## Mcee Methylmalonyl CoA epimerase in Rattus norvegicus

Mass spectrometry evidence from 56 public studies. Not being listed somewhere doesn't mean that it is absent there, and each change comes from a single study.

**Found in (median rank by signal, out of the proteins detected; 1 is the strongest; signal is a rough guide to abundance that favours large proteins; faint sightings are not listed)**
• left ventricle: #660 of 5400 (1 study)
• kidney: #660 of 5100 (3 studies, 500 to 1100)
• right ventricle: #710 of 5300 (1 study)
• atrial cardiomyocytes: #800 of 4400 (1 study)
• kidney tubules: #960 of 5900 (1 study)
• heart left ventricle: #730 of 3300 (4 studies, 540 to 1900)
• right atrium: #1000 of 5700 (1 study)
• left atrium: #1100 of 5600 (1 study)
• primary hepatocytes: #660 of 2200 (1 study)
• liver: #880 of 3500 (7 studies, 510 to 2100)
• glomerulus: #1200 of 6200 (1 study)
• heart: #950 of 3200 (8 studies, middle half 620 to 1100)
• submandibular gland: #1300 of 4700 (1 study)
• brain: #1400 of 3600 (4 studies, 1000 to 2200)
• cochlea: #1200 of 2000 (1 study)
• hippocampus: #2000 of 5600 (5 studies, 1300 to 4300)
• lung: #2300 of 7600 (2 studies, 1500 to 3200)
• spinal dorsal horn: #1200 of 1700 (1 study)
• cerebellar white matter: #2100 of 4900 (1 study)
• cardiomyocytes: #2000 of 4000 (3 studies, 1700 to 3400)
• spinal cord: #2700 of 6700 (2 studies, 2000 to 3300)
• frontal cortex: #2300 of 4800 (1 study)
• INS-1E cells: #3400 of 10000 (1 study)
• bone marrow mesenchymal stromal cells: #2900 of 7300 (1 study)
• cerebral cortex: #2300 of 3900 (1 study)
• neurointermediate lobe of pituitary: #3200 of 7400 (2 studies, 3000 to 3400)
• NR8383 cells: #3000 of 6000 (1 study)
• cerebellum molecular layer: #2800 of 5100 (1 study)
• skeletal muscle: #2300 of 3400 (1 study)
• cultured neuronal cells: #3500 of 6300 (1 study)
• nucleus accumbens: #3600 of 5900 (2 studies, 2200 to 5000)
• trigeminal ganglion: #3400 of 4800 (1 study)
• testis: #3600 of 5600 (1 study)

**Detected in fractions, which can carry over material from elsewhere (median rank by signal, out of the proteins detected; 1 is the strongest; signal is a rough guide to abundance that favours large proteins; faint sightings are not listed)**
• juxtamedullary renal cortex, depleted of abundant proteins: #390 of 1500 (1 study)
• outer renal cortex, depleted of abundant proteins: #410 of 1500 (1 study)
• INS-1E cells, membranes: #2500 of 9300 (1 study)

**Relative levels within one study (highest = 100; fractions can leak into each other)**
• kidney 100, skeletal muscle 27, lung 18, testis 16
• fractions of INS-1E cells: membranes 100, whole 70, nucleus 15, cytoplasm 3

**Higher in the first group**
• membrane-enriched fraction of rat L6 myoblast cell line differentiated into myotubes | 3 days of differentiation vs undifferentiated myoblasts | 1.5× (n=3)
• membrane-enriched fraction of rat L6 myoblast cell line differentiated into myotubes | 7-day myotubes vs undifferentiated myoblasts | 2.4× (n=3)

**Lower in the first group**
• neonatal rat ventricular myocytes in culture | Tbx18 transduction vs GFP transduction | 1.5× (n=5)

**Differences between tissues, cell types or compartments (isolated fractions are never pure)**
• Rattus norvegicus | brain vs liver | 2.6× lower (n=3)
• Rattus norvegicus | cardiac fibroblasts vs cardiomyocytes | 2.3× lower (n=3)
• Rattus norvegicus INS-1E cells | cytoplasm vs total lysate | 36× lower (n=3)
• Rattus norvegicus INS-1E cells | nucleus vs total lysate | 4.7× lower (n=3)
• heart tissue of rats | left atrium vs left ventricle | 1.9× lower (n=3)
• Rattus norvegicus | lung vs kidney | 5.6× lower (n=4)
• heart tissue of rats | right atrium vs right ventricle | 1.8× lower (n=3)
• Rattus norvegicus | leg muscle vs kidney | 3.2× lower (n=4)
• Rattus norvegicus | testis vs kidney | 6.1× lower (n=4)
• Rattus norvegicus | testis vs liver | 4.7× lower (n=3)